**Arabidopsis thaliana RBP45B, Polyadenylate-binding protein RBP45B**

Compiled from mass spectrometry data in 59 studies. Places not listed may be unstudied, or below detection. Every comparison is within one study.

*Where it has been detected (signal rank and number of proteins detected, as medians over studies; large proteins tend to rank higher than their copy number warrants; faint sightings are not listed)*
* shoot — no. 1200 of 4400 (5 studies, 1000 to 1800)
* rosette — no. 970 of 3100 (4 studies, 560 to 1800)
* root — no. 1400 of 5700 (6 studies, 970 to 1800)
* seedling — no. 1200 of 3900 (20 studies, middle half 1000 to 1300)
* mature pollen — no. 1200 of 3700 (1 study)
* seed — no. 770 of 1400 (3 studies, 620 to 1100)
* leaf — no. 1100 of 2700 (12 studies, middle half 970 to 1300)
* whole plant — no. 1500 of 4600 (5 studies, 1200 to 2100)
* cell suspension culture — no. 1600 of 4800 (1 study)
* seedling (Arabidopsis thaliana with Actinacidiphila cocklensis) — no. 1300 of 2400 (1 study)
* seedling (Arabidopsis thaliana with Actinacidiphila bryophytorum) — no. 1300 of 2400 (1 study)
* leaf epidermis (Arabidopsis thaliana with Fusarium graminearum) — no. 1700 of 3600 (1 study)
* leaf epidermis — no. 2500 of 3700 (1 study)

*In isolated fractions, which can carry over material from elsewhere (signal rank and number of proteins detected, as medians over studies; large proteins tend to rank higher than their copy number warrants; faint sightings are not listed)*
* cell suspension culture, soluble fraction — no. 710 of 6000 (1 study)
* seed, polysomes — no. 870 of 5300 (1 study)
* chloroplasts — no. 770 of 3700 (1 study)
* seed, monosomes — no. 1100 of 6300 (1 study)

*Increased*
* 48 h vs 26 h after imbibition, in seeds of Arabidopsis thaliana Col-0: 2.6× (n=3)
* 24 h white light vs 0 h (etiolated), in whole seedlings of Arabidopsis thaliana Col-0 grown 3 days in the dark: 2.1× (n=3)
* 48 h white light vs 0 h (etiolated), in whole seedlings of Arabidopsis thaliana Col-0 grown 3 days in the dark: 2.8× (n=3)
* 72 h white light vs 0 h (etiolated), in whole seedlings of Arabidopsis thaliana Col-0 grown 3 days in the dark: 2.6× (n=3)
* 96 h white light vs 0 h (etiolated), in whole seedlings of Arabidopsis thaliana Col-0 grown 3 days in the dark: 2.5× (n=3)
* 48 h phosphate resupply vs continued phosphate starvation, in shoots of Arabidopsis thaliana seedlings: 2× (n=4)

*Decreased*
* cold (5 °C, 7 days) at low light vs 20 °C at standard light, both with dexamethasone, in leaves of hydroponically grown Arabidopsis thaliana plants carrying dexamethasone-inducible HvCKX2 (DEX:CKX): 2.9×
* cold (5 °C, 7 days) in the dark vs 20 °C at standard light, both with dexamethasone, in leaves of hydroponically grown Arabidopsis thaliana plants carrying dexamethasone-inducible HvCKX2 (DEX:CKX): 1.6×
* 26 h vs 6 h after imbibition, in seeds of Arabidopsis thaliana Col-0: 2.5× (n=3)
* imbibed (48 h) vs freshly harvested seeds, polysomal fraction, in seeds of Arabidopsis thaliana accession Col-0: 2.7× (n=3)
* carbon starvation vs control with carbon, in Arabidopsis thaliana Col-0 plants: 2× (n=4)
* carbon starvation vs control with carbon, in atg5 knockout, in Arabidopsis thaliana plants: 2.1× (n=4)
* nitrogen starvation vs control with nitrogen, in atg5 knockout, in Arabidopsis thaliana plants: 1.9× (n=4)
* carbon starvation vs control with carbon, in atg7 knockout, in Arabidopsis thaliana plants: 2× (n=4); this study has 3 more such comparisons

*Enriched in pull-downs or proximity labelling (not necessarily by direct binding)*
* UV crosslinked vs non-crosslinked oligo(dT) capture, in oligo(dT) RNA interactome capture pull-downs from leaves of mature Arabidopsis thaliana Col-0 plants: 920× (n=4)
* K48-linked tetraubiquitin pull-down vs monoubiquitin, in pull-downs from leaves of four-week-old Arabidopsis thaliana plants 24 h after inoculation with Pseudomonas syringae pv. maculicola ES4326: 2.9× (n=3)
* M1-linked tetraubiquitin pull-down vs monoubiquitin, in pull-downs from leaves of four-week-old Arabidopsis thaliana plants 24 h after inoculation with Pseudomonas syringae pv. maculicola ES4326: 2.9× (n=3)
* K48-linked tetraubiquitin pull-down vs monoubiquitin, in pull-downs from leaves of four-week-old Arabidopsis thaliana plants 24 h after spraying with 0.5 mM salicylic acid: 3.7× (n=3)
* M1-linked tetraubiquitin pull-down vs monoubiquitin, in pull-downs from leaves of four-week-old Arabidopsis thaliana plants 24 h after spraying with 0.5 mM salicylic acid: 4× (n=3)
* AtGRP7 RNA bait pull-down vs empty beads, in AtGRP7 RNA-bait pull-downs from nuclear protein extract of Arabidopsis thaliana seedlings vs empty-bead pull-downs from nuclear protein extract of Arabidopsis thaliana seedlings: quantified only in AtGRP7 RNA bait (n=4)